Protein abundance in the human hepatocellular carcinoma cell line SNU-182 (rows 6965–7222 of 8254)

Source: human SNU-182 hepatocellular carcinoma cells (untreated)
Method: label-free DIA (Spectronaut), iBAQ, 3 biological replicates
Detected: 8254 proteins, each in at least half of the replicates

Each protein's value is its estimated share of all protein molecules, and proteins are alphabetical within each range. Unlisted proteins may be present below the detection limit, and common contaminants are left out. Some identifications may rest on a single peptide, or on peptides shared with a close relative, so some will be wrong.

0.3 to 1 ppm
{"Symbol": "ABCA13", "Accession": "Q86UQ4", "Name": "ATP-binding cassette sub-family A member 13"}
{"Symbol": "ABL1", "Accession": "P00519", "Name": "Tyrosine-protein kinase ABL1"}
{"Symbol": "ACOX2", "Accession": "Q99424", "Name": "Peroxisomal acyl-coenzyme A oxidase 2"}
{"Symbol": "ACVR1", "Accession": "Q04771", "Name": "Activin receptor type-1"}
{"Symbol": "AFG1L", "Accession": "Q8WV93", "Name": "AFG1-like ATPase"}
{"Symbol": "ALG3", "Accession": "Q92685", "Name": "Dol-P-Man:Man(5)GlcNAc(2)-PP-Dol alpha-1,3-mannosyltransferase"}
{"Symbol": "ALG6", "Accession": "Q9Y672", "Name": "Dolichyl pyrophosphate Man9GlcNAc2 alpha-1,3-glucosyltransferase"}
{"Symbol": "ALG8", "Accession": "Q9BVK2", "Name": "Dolichyl pyrophosphate Glc1Man9GlcNAc2 alpha-1,3-glucosyltransferase"}
{"Symbol": "ALKBH1", "Accession": "Q13686", "Name": "Nucleic acid dioxygenase ALKBH1"}
{"Symbol": "ARHGAP28", "Accession": "Q9P2N2", "Name": "Rho GTPase-activating protein 28"}
{"Symbol": "ARMH3", "Accession": "Q5T2E6", "Name": "Armadillo-like helical domain-containing protein 3"}
{"Symbol": "ARNT", "Accession": "P27540", "Name": "Aryl hydrocarbon receptor nuclear translocator"}
{"Symbol": "ATAD3C", "Accession": "Q5T2N8", "Name": "ATPase family AAA domain-containing protein 3C"}
{"Symbol": "ATF3", "Accession": "P18847", "Name": "Cyclic AMP-dependent transcription factor ATF-3"}
{"Symbol": "ATRN", "Accession": "O75882", "Name": "Attractin"}
{"Symbol": "BCL3", "Accession": "P20749", "Name": "B-cell lymphoma 3 protein"}
{"Symbol": "BNIP3L", "Accession": "O60238", "Name": "BCL2/adenovirus E1B 19 kDa protein-interacting protein 3-like"}
{"Symbol": "BRPF1", "Accession": "P55201", "Name": "Peregrin"}
{"Symbol": "C15orf39", "Accession": "Q6ZRI6", "Name": "Uncharacterized protein C15orf39"}
{"Symbol": "C2", "Accession": "P06681", "Name": "Complement C2"}
{"Symbol": "C2CD2L", "Accession": "O14523", "Name": "Phospholipid transfer protein C2CD2L"}
{"Symbol": "C3orf38", "Accession": "Q5JPI3", "Name": "Uncharacterized protein C3orf38"}
{"Symbol": "C6orf47", "Accession": "O95873", "Name": "Uncharacterized protein C6orf47"}
{"Symbol": "C9orf72", "Accession": "Q96LT7", "Name": "Guanine nucleotide exchange factor C9orf72"}
{"Symbol": "CCKAR", "Accession": "P32238", "Name": "Cholecystokinin receptor type A"}
{"Symbol": "CCNL1", "Accession": "Q9UK58", "Name": "Cyclin-L1"}
{"Symbol": "CDC45", "Accession": "O75419", "Name": "Cell division control protein 45 homolog"}
{"Symbol": "CENATAC", "Accession": "Q86UT8", "Name": "Centrosomal AT-AC splicing factor"}
{"Symbol": "CENPE", "Accession": "Q02224", "Name": "Centromere-associated protein E"}
{"Symbol": "CENPO", "Accession": "Q9BU64", "Name": "Centromere protein O"}
{"Symbol": "CENPQ", "Accession": "Q7L2Z9", "Name": "Centromere protein Q"}
{"Symbol": "CEP78", "Accession": "Q5JTW2", "Name": "Centrosomal protein of 78 kDa"}
{"Symbol": "CERS1", "Accession": "P27544", "Name": "Ceramide synthase 1"}
{"Symbol": "CERS4", "Accession": "Q9HA82", "Name": "Ceramide synthase 4"}
{"Symbol": "CHST3", "Accession": "Q7LGC8", "Name": "Carbohydrate sulfotransferase 3"}
{"Symbol": "CHSY1", "Accession": "Q86X52", "Name": "Chondroitin sulfate synthase 1"}
{"Symbol": "CITED2", "Accession": "Q99967", "Name": "Cbp/p300-interacting transactivator 2"}
{"Symbol": "CLK2", "Accession": "P49760", "Name": "Dual specificity protein kinase CLK2"}
{"Symbol": "CPM", "Accession": "P14384", "Name": "Carboxypeptidase M"}
{"Symbol": "CPN2", "Accession": "P22792", "Name": "Carboxypeptidase N subunit 2"}
{"Symbol": "CREB3L2", "Accession": "Q70SY1", "Name": "Cyclic AMP-responsive element-binding protein 3-like protein 2"}
{"Symbol": "CRMP1", "Accession": "Q14194", "Name": "Dihydropyrimidinase-related protein 1"}
{"Symbol": "DAPK1", "Accession": "P53355", "Name": "Death-associated protein kinase 1"}
{"Symbol": "DCAF15", "Accession": "Q66K64", "Name": "DDB1- and CUL4-associated factor 15"}
{"Symbol": "DCBLD1", "Accession": "Q8N8Z6", "Name": "Discoidin, CUB and LCCL domain-containing protein 1"}
{"Symbol": "DDX53", "Accession": "Q86TM3", "Name": "Probable ATP-dependent RNA helicase DDX53"}
{"Symbol": "DENND5A", "Accession": "Q6IQ26", "Name": "DENN domain-containing protein 5A"}
{"Symbol": "DENND5B", "Accession": "Q6ZUT9", "Name": "DENN domain-containing protein 5B"}
{"Symbol": "DENND6A", "Accession": "Q8IWF6", "Name": "Protein DENND6A"}
{"Symbol": "DGKQ", "Accession": "P52824", "Name": "Diacylglycerol kinase theta"}
{"Symbol": "DHDDS", "Accession": "Q86SQ9", "Name": "Dehydrodolichyl diphosphate synthase complex subunit DHDDS"}
{"Symbol": "DHX32", "Accession": "Q7L7V1", "Name": "Putative pre-mRNA-splicing factor ATP-dependent RNA helicase DHX32"}
{"Symbol": "DNAJC14", "Accession": "Q6Y2X3", "Name": "DnaJ homolog subfamily C member 14"}
{"Symbol": "DNM3", "Accession": "Q9UQ16", "Name": "Dynamin-3"}
{"Symbol": "DPEP2", "Accession": "Q9H4A9", "Name": "Dipeptidase 2"}
{"Symbol": "DPYD", "Accession": "Q12882", "Name": "Dihydropyrimidine dehydrogenase [NADP(+)]"}
{"Symbol": "DSE", "Accession": "Q9UL01", "Name": "Dermatan-sulfate epimerase"}
{"Symbol": "DTWD1", "Accession": "Q8N5C7", "Name": "tRNA-uridine aminocarboxypropyltransferase 1"}
{"Symbol": "DYM", "Accession": "Q7RTS9", "Name": "Dymeclin"}
{"Symbol": "DYNC2H1", "Accession": "Q8NCM8", "Name": "Cytoplasmic dynein 2 heavy chain 1"}
{"Symbol": "EDEM2", "Accession": "Q9BV94", "Name": "ER degradation-enhancing alpha-mannosidase-like protein 2"}
{"Symbol": "EEF1AKMT2", "Accession": "Q5JPI9", "Name": "EEF1A lysine methyltransferase 2"}
{"Symbol": "ELAC1", "Accession": "Q9H777", "Name": "Zinc phosphodiesterase ELAC protein 1"}
{"Symbol": "EML2", "Accession": "O95834", "Name": "Echinoderm microtubule-associated protein-like 2"}
{"Symbol": "ENPP1", "Accession": "P22413", "Name": "Ectonucleotide pyrophosphatase/phosphodiesterase family member 1"}
{"Symbol": "EP300", "Accession": "Q09472", "Name": "Histone acetyltransferase p300"}
{"Symbol": "EPHX2", "Accession": "P34913", "Name": "Bifunctional epoxide hydrolase 2"}
{"Symbol": "ESRP2", "Accession": "Q9H6T0", "Name": "Epithelial splicing regulatory protein 2"}
{"Symbol": "ETFRF1", "Accession": "Q6IPR1", "Name": "Electron transfer flavoprotein regulatory factor 1"}
{"Symbol": "ETS1", "Accession": "P14921", "Name": "Protein C-ets-1"}
{"Symbol": "EVI5", "Accession": "O60447", "Name": "Ecotropic viral integration site 5 protein homolog"}
{"Symbol": "EVI5L", "Accession": "Q96CN4", "Name": "EVI5-like protein"}
{"Symbol": "FANCB", "Accession": "Q8NB91", "Name": "Fanconi anemia group B protein"}
{"Symbol": "FBXL15", "Accession": "Q9H469", "Name": "F-box/LRR-repeat protein 15"}
{"Symbol": "FBXO42", "Accession": "Q6P3S6", "Name": "F-box only protein 42"}
{"Symbol": "FGFRL1", "Accession": "Q8N441", "Name": "Fibroblast growth factor receptor-like 1"}
{"Symbol": "FIGN", "Accession": "Q5HY92", "Name": "Fidgetin"}
{"Symbol": "FKBPL", "Accession": "Q9UIM3", "Name": "FK506-binding protein-like"}
{"Symbol": "FRS2", "Accession": "Q8WU20", "Name": "Fibroblast growth factor receptor substrate 2"}
{"Symbol": "FURIN", "Accession": "P09958", "Name": "Furin"}
{"Symbol": "FZD6", "Accession": "O60353", "Name": "Frizzled-6"}
{"Symbol": "GATA4", "Accession": "P43694", "Name": "Transcription factor GATA-4"}
{"Symbol": "GBP2", "Accession": "P32456", "Name": "Guanylate-binding protein 2"}
{"Symbol": "GGT7", "Accession": "Q9UJ14", "Name": "Glutathione hydrolase 7"}
{"Symbol": "GMFG", "Accession": "O60234", "Name": "Glia maturation factor gamma"}
{"Symbol": "GPBP1", "Accession": "Q86WP2", "Name": "Vasculin"}
{"Symbol": "IFIH1", "Accession": "Q9BYX4", "Name": "Interferon-induced helicase C domain-containing protein 1"}
{"Symbol": "IFRD1", "Accession": "O00458", "Name": "Interferon-related developmental regulator 1"}
{"Symbol": "IFT172", "Accession": "Q9UG01", "Name": "Intraflagellar transport protein 172 homolog"}
{"Symbol": "IFT88", "Accession": "Q13099", "Name": "Intraflagellar transport protein 88 homolog"}
{"Symbol": "ITM2B", "Accession": "Q9Y287", "Name": "Integral membrane protein 2B"}
{"Symbol": "KITLG", "Accession": "P21583", "Name": "Kit ligand"}
{"Symbol": "KLF13", "Accession": "Q9Y2Y9", "Name": "Krueppel-like factor 13"}
{"Symbol": "KLHDC2", "Accession": "Q9Y2U9", "Name": "Kelch domain-containing protein 2"}
{"Symbol": "KPTN", "Accession": "Q9Y664", "Name": "KICSTOR complex protein kaptin"}
{"Symbol": "L3MBTL3", "Accession": "Q96JM7", "Name": "Lethal(3)malignant brain tumor-like protein 3"}
{"Symbol": "LARP1B", "Accession": "Q659C4", "Name": "La-related protein 1B"}
{"Symbol": "LARP6", "Accession": "Q9BRS8", "Name": "La-related protein 6"}
{"Symbol": "LIMK1", "Accession": "P53667", "Name": "LIM domain kinase 1"}
{"Symbol": "LMBRD2", "Accession": "Q68DH5", "Name": "G-protein coupled receptor-associated protein LMBRD2"}
{"Symbol": "LOXL4", "Accession": "Q96JB6", "Name": "Lysyl oxidase homolog 4"}
{"Symbol": "LPIN3", "Accession": "Q9BQK8", "Name": "Phosphatidate phosphatase LPIN3"}
{"Symbol": "LRP5", "Accession": "O75197", "Name": "Low-density lipoprotein receptor-related protein 5"}
{"Symbol": "LRRK2", "Accession": "Q5S007", "Name": "Leucine-rich repeat serine/threonine-protein kinase 2"}
{"Symbol": "LYPD1", "Accession": "Q8N2G4", "Name": "Ly6/PLAUR domain-containing protein 1"}
{"Symbol": "MADD", "Accession": "Q8WXG6", "Name": "MAP kinase-activating death domain protein"}
{"Symbol": "MAML1", "Accession": "Q92585", "Name": "Mastermind-like protein 1"}
{"Symbol": "MAPK6", "Accession": "Q16659", "Name": "Mitogen-activated protein kinase 6"}
{"Symbol": "MARCHF7", "Accession": "Q9H992", "Name": "E3 ubiquitin-protein ligase MARCHF7"}
{"Symbol": "MBIP", "Accession": "Q9NS73", "Name": "MAP3K12-binding inhibitory protein 1"}
{"Symbol": "MDFIC", "Accession": "Q9P1T7", "Name": "MyoD family inhibitor domain-containing protein"}
{"Symbol": "MED13", "Accession": "Q9UHV7", "Name": "Mediator of RNA polymerase II transcription subunit 13"}
{"Symbol": "MED28", "Accession": "Q9H204", "Name": "Mediator of RNA polymerase II transcription subunit 28"}
{"Symbol": "MEF2C", "Accession": "Q06413", "Name": "Myocyte-specific enhancer factor 2C"}
{"Symbol": "MET", "Accession": "P08581", "Name": "Hepatocyte growth factor receptor"}
{"Symbol": "MGA", "Accession": "Q8IWI9", "Name": "MAX gene-associated protein"}
{"Symbol": "MINDY2", "Accession": "Q8NBR6", "Name": "Ubiquitin carboxyl-terminal hydrolase MINDY-2"}
{"Symbol": "MINK1", "Accession": "Q8N4C8", "Name": "Misshapen-like kinase 1"}
{"Symbol": "MOXD1", "Accession": "Q6UVY6", "Name": "DBH-like monooxygenase protein 1"}
{"Symbol": "MPPE1", "Accession": "Q53F39", "Name": "Metallophosphoesterase 1"}
{"Symbol": "MSL1", "Accession": "Q68DK7", "Name": "Male-specific lethal 1 homolog"}
{"Symbol": "MT-ND5", "Accession": "P03915", "Name": "NADH-ubiquinone oxidoreductase chain 5"}
{"Symbol": "MTFR2", "Accession": "Q6P444", "Name": "Mitochondrial fission regulator 2"}
{"Symbol": "MYO10", "Accession": "Q9HD67", "Name": "Unconventional myosin-X"}
{"Symbol": "MZT1", "Accession": "Q08AG7", "Name": "Mitotic-spindle organizing protein 1"}
{"Symbol": "N4BP2", "Accession": "Q86UW6", "Name": "NEDD4-binding protein 2"}
{"Symbol": "NAAA", "Accession": "Q02083", "Name": "N-acylethanolamine-hydrolyzing acid amidase"}
{"Symbol": "NARF", "Accession": "Q9UHQ1", "Name": "Nuclear prelamin A recognition factor"}
{"Symbol": "NCKAP5L", "Accession": "Q9HCH0", "Name": "Nck-associated protein 5-like"}
{"Symbol": "NCOA6", "Accession": "Q14686", "Name": "Nuclear receptor coactivator 6"}
{"Symbol": "NDUFAF8", "Accession": "A1L188", "Name": "NADH dehydrogenase [ubiquinone] 1 alpha subcomplex assembly factor 8"}
{"Symbol": "NEBL", "Accession": "O76041", "Name": "Nebulette"}
{"Symbol": "NEO1", "Accession": "Q92859", "Name": "Neogenin"}
{"Symbol": "NFKBIE", "Accession": "O00221", "Name": "NF-kappa-B inhibitor epsilon"}
{"Symbol": "NFX1", "Accession": "Q12986", "Name": "Transcriptional repressor NF-X1"}
{"Symbol": "NPR2", "Accession": "P20594", "Name": "Atrial natriuretic peptide receptor 2"}
{"Symbol": "NRBP2", "Accession": "Q9NSY0", "Name": "Nuclear receptor-binding protein 2"}
{"Symbol": "NRGN", "Accession": "Q92686", "Name": "Neurogranin"}
{"Symbol": "NSMAF", "Accession": "Q92636", "Name": "Protein FAN"}
{"Symbol": "NSUN7", "Accession": "Q8NE18", "Name": "Putative methyltransferase NSUN7"}
{"Symbol": "NTAN1", "Accession": "Q96AB6", "Name": "Protein N-terminal asparagine amidohydrolase"}
{"Symbol": "NTHL1", "Accession": "P78549", "Name": "Endonuclease III-like protein 1"}
{"Symbol": "ODC1", "Accession": "P11926", "Name": "Ornithine decarboxylase"}
{"Symbol": "OLFML3", "Accession": "Q9NRN5", "Name": "Olfactomedin-like protein 3"}
{"Symbol": "P2RX4", "Accession": "Q99571", "Name": "P2X purinoceptor 4"}
{"Symbol": "PABIR2", "Accession": "Q7Z309", "Name": "PABIR family member 2"}
{"Symbol": "PACS2", "Accession": "Q86VP3", "Name": "Phosphofurin acidic cluster sorting protein 2"}
{"Symbol": "PARP12", "Accession": "Q9H0J9", "Name": "Protein mono-ADP-ribosyltransferase PARP12"}
{"Symbol": "PCMTD2", "Accession": "Q9NV79", "Name": "Protein-L-isoaspartate O-methyltransferase domain-containing protein 2"}
{"Symbol": "PEAK1", "Accession": "Q9H792", "Name": "Inactive tyrosine-protein kinase PEAK1"}
{"Symbol": "PHF20L1", "Accession": "A8MW92", "Name": "PHD finger protein 20-like protein 1"}
{"Symbol": "PHKA1", "Accession": "P46020", "Name": "Phosphorylase b kinase regulatory subunit alpha, skeletal muscle isoform"}
{"Symbol": "PIK3CB", "Accession": "P42338", "Name": "Phosphatidylinositol 4,5-bisphosphate 3-kinase catalytic subunit beta isoform"}
{"Symbol": "PKP3", "Accession": "Q9Y446", "Name": "Plakophilin-3"}
{"Symbol": "PLCD1", "Accession": "P51178", "Name": "1-phosphatidylinositol 4,5-bisphosphate phosphodiesterase delta-1"}
{"Symbol": "PLCG2", "Accession": "P16885", "Name": "1-phosphatidylinositol 4,5-bisphosphate phosphodiesterase gamma-2"}
{"Symbol": "PLCH1", "Accession": "Q4KWH8", "Name": "1-phosphatidylinositol 4,5-bisphosphate phosphodiesterase eta-1"}
{"Symbol": "PLXNA4", "Accession": "Q9HCM2", "Name": "Plexin-A4"}
{"Symbol": "PMS2P11", "Accession": "Q13670", "Name": "Putative postmeiotic segregation increased 2-like protein 11"}
{"Symbol": "PNPLA8", "Accession": "Q9NP80", "Name": "Calcium-independent phospholipase A2-gamma"}
{"Symbol": "POMGNT2", "Accession": "Q8NAT1", "Name": "Protein O-linked-mannose beta-1,4-N-acetylglucosaminyltransferase 2"}
{"Symbol": "PRELID3B", "Accession": "Q9Y3B1", "Name": "PRELI domain containing protein 3B"}
{"Symbol": "PRKY", "Accession": "O43930", "Name": "Putative serine/threonine-protein kinase PRKY"}
{"Symbol": "PTPRJ", "Accession": "Q12913", "Name": "Receptor-type tyrosine-protein phosphatase eta"}
{"Symbol": "PUSL1", "Accession": "Q8N0Z8", "Name": "tRNA pseudouridine synthase-like 1"}
{"Symbol": "RABGAP1L", "Accession": "Q5R372", "Name": "Rab GTPase-activating protein 1-like"}
{"Symbol": "RAD54L2", "Accession": "Q9Y4B4", "Name": "Helicase ARIP4"}
{"Symbol": "RANBP17", "Accession": "Q9H2T7", "Name": "Ran-binding protein 17"}
{"Symbol": "RAP2A", "Accession": "P10114", "Name": "Ras-related protein Rap-2a"}
{"Symbol": "RBBP8", "Accession": "Q99708", "Name": "DNA endonuclease RBBP8"}
{"Symbol": "RBL1", "Accession": "P28749", "Name": "Retinoblastoma-like protein 1"}
{"Symbol": "RBM41", "Accession": "Q96IZ5", "Name": "RNA-binding protein 41"}
{"Symbol": "RCHY1", "Accession": "Q96PM5", "Name": "RING finger and CHY zinc finger domain-containing protein 1"}
{"Symbol": "RGL1", "Accession": "Q9NZL6", "Name": "Ral guanine nucleotide dissociation stimulator-like 1"}
{"Symbol": "RHOF", "Accession": "Q9HBH0", "Name": "Rho-related GTP-binding protein RhoF"}
{"Symbol": "RIPOR2", "Accession": "Q9Y4F9", "Name": "Rho family-interacting cell polarization regulator 2"}
{"Symbol": "RNASE10", "Accession": "Q5GAN6", "Name": "Inactive ribonuclease-like protein 10"}
{"Symbol": "RNASEL", "Accession": "Q05823", "Name": "2-5A-dependent ribonuclease"}
{"Symbol": "RNF123", "Accession": "Q5XPI4", "Name": "E3 ubiquitin-protein ligase RNF123"}
{"Symbol": "RRAD", "Accession": "P55042", "Name": "GTP-binding protein RAD"}
{"Symbol": "RREB1", "Accession": "Q92766", "Name": "Ras-responsive element-binding protein 1"}
{"Symbol": "RSPRY1", "Accession": "Q96DX4", "Name": "RING finger and SPRY domain-containing protein 1"}
{"Symbol": "RYR3", "Accession": "Q15413", "Name": "Ryanodine receptor 3"}
{"Symbol": "S100A9", "Accession": "P06702", "Name": "Protein S100-A9"}
{"Symbol": "SAPCD2", "Accession": "Q86UD0", "Name": "Suppressor APC domain-containing protein 2"}
{"Symbol": "SASH1", "Accession": "O94885", "Name": "SAM and SH3 domain-containing protein 1"}
{"Symbol": "SEC14L2", "Accession": "O76054", "Name": "SEC14-like protein 2"}
{"Symbol": "SENP1", "Accession": "Q9P0U3", "Name": "Sentrin-specific protease 1"}
{"Symbol": "SESN3", "Accession": "P58005", "Name": "Sestrin-3"}
{"Symbol": "SGK3", "Accession": "Q96BR1", "Name": "Serine/threonine-protein kinase Sgk3"}
{"Symbol": "SH3BP5", "Accession": "O60239", "Name": "SH3 domain-binding protein 5"}
{"Symbol": "SHROOM1", "Accession": "Q2M3G4", "Name": "Protein Shroom1"}
{"Symbol": "SIPA1L1", "Accession": "O43166", "Name": "Signal-induced proliferation-associated 1-like protein 1"}
{"Symbol": "SKA1", "Accession": "Q96BD8", "Name": "SKA complex subunit 1"}
{"Symbol": "SLC15A4", "Accession": "Q8N697", "Name": "Solute carrier family 15 member 4"}
{"Symbol": "SLC20A1", "Accession": "Q8WUM9", "Name": "Sodium-dependent phosphate transporter 1"}
{"Symbol": "SLC30A5", "Accession": "Q8TAD4", "Name": "Proton-coupled zinc antiporter SLC30A5"}
{"Symbol": "SLC35C1", "Accession": "Q96A29", "Name": "GDP-fucose transporter 1"}
{"Symbol": "SLC35D2", "Accession": "Q76EJ3", "Name": "Nucleotide sugar transporter SLC35D2"}
{"Symbol": "SLC35F2", "Accession": "Q8IXU6", "Name": "Solute carrier family 35 member F2"}
{"Symbol": "SLC38A9", "Accession": "Q8NBW4", "Name": "Neutral amino acid transporter 9"}
{"Symbol": "SLC41A3", "Accession": "Q96GZ6", "Name": "Solute carrier family 41 member 3"}
{"Symbol": "SLC44A1", "Accession": "Q8WWI5", "Name": "Choline transporter-like protein 1"}
{"Symbol": "SLX4IP", "Accession": "Q5VYV7", "Name": "Protein SLX4IP"}
{"Symbol": "SNAPC1", "Accession": "Q16533", "Name": "snRNA-activating protein complex subunit 1"}
{"Symbol": "SORBS2", "Accession": "O94875", "Name": "Sorbin and SH3 domain-containing protein 2"}
{"Symbol": "SPHK2", "Accession": "Q9NRA0", "Name": "Sphingosine kinase 2"}
{"Symbol": "SREK1IP1", "Accession": "Q8N9Q2", "Name": "Protein SREK1IP1"}
{"Symbol": "SRSF8", "Accession": "Q9BRL6", "Name": "Serine/arginine-rich splicing factor 8"}
{"Symbol": "STK11", "Accession": "Q15831", "Name": "Serine/threonine-protein kinase STK11"}
{"Symbol": "STK33", "Accession": "Q9BYT3", "Name": "Serine/threonine-protein kinase 33"}
{"Symbol": "STON2", "Accession": "Q8WXE9", "Name": "Stonin-2"}
{"Symbol": "STRADA", "Accession": "Q7RTN6", "Name": "STE20-related kinase adapter protein alpha"}
{"Symbol": "SULT1C2", "Accession": "O00338", "Name": "Sulfotransferase 1C2"}
{"Symbol": "SV2A", "Accession": "Q7L0J3", "Name": "Synaptic vesicle glycoprotein 2A"}
{"Symbol": "TAGAP", "Accession": "Q8N103", "Name": "T-cell activation Rho GTPase-activating protein"}
{"Symbol": "TANC2", "Accession": "Q9HCD6", "Name": "Protein TANC2"}
{"Symbol": "TAP1", "Accession": "Q03518", "Name": "Antigen peptide transporter 1"}
{"Symbol": "TAP2", "Accession": "Q03519", "Name": "Antigen peptide transporter 2"}
{"Symbol": "TARBP1", "Accession": "Q13395", "Name": "tRNA (guanosine(18)-2'-O)-methyltransferase TARBP1"}
{"Symbol": "TCF3", "Accession": "P15923", "Name": "Transcription factor E2-alpha"}
{"Symbol": "TFE3", "Accession": "P19532", "Name": "Transcription factor E3"}
{"Symbol": "THAP12", "Accession": "O43422", "Name": "52 kDa repressor of the inhibitor of the protein kinase"}
{"Symbol": "TIMELESS", "Accession": "Q9UNS1", "Name": "Protein timeless homolog"}
{"Symbol": "TMCO4", "Accession": "Q5TGY1", "Name": "Transmembrane and coiled-coil domain-containing protein 4"}
{"Symbol": "TMEM63B", "Accession": "Q5T3F8", "Name": "Mechanosensitive cation channel TMEM63B"}
{"Symbol": "TOM1L1", "Accession": "O75674", "Name": "TOM1-like protein 1"}
{"Symbol": "TPGS1", "Accession": "Q6ZTW0", "Name": "Tubulin polyglutamylase complex subunit 1"}
{"Symbol": "TRAF3", "Accession": "Q13114", "Name": "TNF receptor-associated factor 3"}
{"Symbol": "TRAF7", "Accession": "Q6Q0C0", "Name": "E3 ubiquitin-protein ligase TRAF7"}
{"Symbol": "TRAPPC10", "Accession": "P48553", "Name": "Trafficking protein particle complex subunit 10"}
{"Symbol": "TRIM4", "Accession": "Q9C037", "Name": "E3 ubiquitin-protein ligase TRIM4"}
{"Symbol": "TRIT1", "Accession": "Q9H3H1", "Name": "tRNA dimethylallyltransferase"}
{"Symbol": "TTC7B", "Accession": "Q86TV6", "Name": "Tetratricopeptide repeat protein 7B"}
{"Symbol": "TTF1", "Accession": "Q15361", "Name": "Transcription termination factor 1"}
{"Symbol": "TULP3", "Accession": "O75386", "Name": "Tubby-related protein 3"}
{"Symbol": "UBR3", "Accession": "Q6ZT12", "Name": "E3 ubiquitin-protein ligase UBR3"}
{"Symbol": "ULK1", "Accession": "O75385", "Name": "Serine/threonine-protein kinase ULK1"}
{"Symbol": "USP32", "Accession": "Q8NFA0", "Name": "Ubiquitin carboxyl-terminal hydrolase 32"}
{"Symbol": "USP33", "Accession": "Q8TEY7", "Name": "Ubiquitin carboxyl-terminal hydrolase 33"}
{"Symbol": "VAT1L", "Accession": "Q9HCJ6", "Name": "Synaptic vesicle membrane protein VAT-1 homolog-like"}
{"Symbol": "VCAM1", "Accession": "P19320", "Name": "Vascular cell adhesion protein 1"}
{"Symbol": "VPS8", "Accession": "Q8N3P4", "Name": "Vacuolar protein sorting-associated protein 8 homolog"}
{"Symbol": "WDSUB1", "Accession": "Q8N9V3", "Name": "WD repeat, SAM and U-box domain-containing protein 1"}
{"Symbol": "WIPF3", "Accession": "A6NGB9", "Name": "WAS/WASL-interacting protein family member 3"}
{"Symbol": "WNK2", "Accession": "Q9Y3S1", "Name": "Serine/threonine-protein kinase WNK2"}
{"Symbol": "XPO6", "Accession": "Q96QU8", "Name": "Exportin-6"}
{"Symbol": "YBEY", "Accession": "P58557", "Name": "Endoribonuclease YbeY"}
{"Symbol": "ZEB2", "Accession": "O60315", "Name": "Zinc finger E-box-binding homeobox 2"}
{"Symbol": "ZFAND3", "Accession": "Q9H8U3", "Name": "AN1-type zinc finger protein 3"}
{"Symbol": "ZHX1", "Accession": "Q9UKY1", "Name": "Zinc fingers and homeoboxes protein 1"}
{"Symbol": "ZNF169", "Accession": "Q14929", "Name": "Zinc finger protein 169"}
{"Symbol": "ZNF217", "Accession": "O75362", "Name": "Zinc finger protein 217"}
{"Symbol": "ZNF384", "Accession": "Q8TF68", "Name": "Zinc finger protein 384"}
{"Symbol": "ZNF460", "Accession": "Q14592", "Name": "Zinc finger protein 460"}
{"Symbol": "ZNF48", "Accession": "Q96MX3", "Name": "Zinc finger protein 48"}
{"Symbol": "ZNF511", "Accession": "Q8NB15", "Name": "Zinc finger protein 511"}
{"Symbol": "ZNF581", "Accession": "Q9P0T4", "Name": "Zinc finger protein 581"}